# RBFOX2 RNA binding protein fox-1 homolog 2 in Equus caballus

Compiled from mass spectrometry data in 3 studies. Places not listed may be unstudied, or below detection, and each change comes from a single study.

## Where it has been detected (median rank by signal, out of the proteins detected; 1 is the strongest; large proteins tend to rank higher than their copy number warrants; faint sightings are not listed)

superficial digital flexor tendon | no. 2400 of 4600 (1 study)
myofibroblasts | no. 2000 of 3200 (1 study)
common digital extensor tendon | no. 2300 of 3800 (1 study)
deep digital flexor tendon | no. 2300 of 3900 (1 study)
left ventricle | no. 3000 of 4500 (1 study)